**TG 18:0_20:4_20:5**

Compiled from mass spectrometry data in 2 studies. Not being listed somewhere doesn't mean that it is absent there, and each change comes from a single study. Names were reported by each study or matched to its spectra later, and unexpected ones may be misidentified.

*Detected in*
- whole organism (Caenorhabditis elegans) | 1 study
- mPDAC1 cells (Mus musculus) | 1 study
- pancreatic cancer cells (Mus musculus) | 1 study

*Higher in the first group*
- alpha-eleostearic acid (50 uM, 24 h) vs vehicle, in TIFM — mouse pancreatic ductal adenocarcinoma mPDAC1 cells cultured in tumor interstitial fluid medium (TIFM) — 5.6x (n=3)
- alpha-eleostearic acid (50 uM, 24 h) vs vehicle, in TIFM plus arginine — mouse pancreatic ductal adenocarcinoma mPDAC1 cells cultured in TIFM supplemented with arginine (1.149 mM) — 3.4x (n=3)
- tung oil-BSA vs fatty acid-free BSA, cells in TIFM — mouse mPDAC1 pancreatic cancer cells cultured in TIFM (tumor interstitial fluid medium) — 2.2x (n=3)
- day 12 vs day 2 of adulthood, control RNAi — whole Caenorhabditis elegans worms fed RNAi bacteria — 6x (n=5)

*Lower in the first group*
- lipid-depleted vs lipid-replete serum, in RPMI — KrasG12D; Trp53-null mouse pancreatic ductal adenocarcinoma cells (mPDAC1) cultured in RPMI-1640 — 13x (n=3)
- lipid-depleted vs lipid-replete serum, in TIFM — KrasG12D; Trp53-null mouse pancreatic ductal adenocarcinoma cells (mPDAC1) cultured in TIFM — 27x (n=3)
- lipid-depleted vs lipid-replete serum, in TIFM + arginine — KrasG12D; Trp53-null mouse pancreatic ductal adenocarcinoma cells (mPDAC1) cultured in TIFM supplemented with 1.149 mM arginine — 8.3x (n=3)
- tif-IA RNAi vs control RNAi, day 12 of adulthood — whole Caenorhabditis elegans worms fed RNAi bacteria — 2.2x (n=5)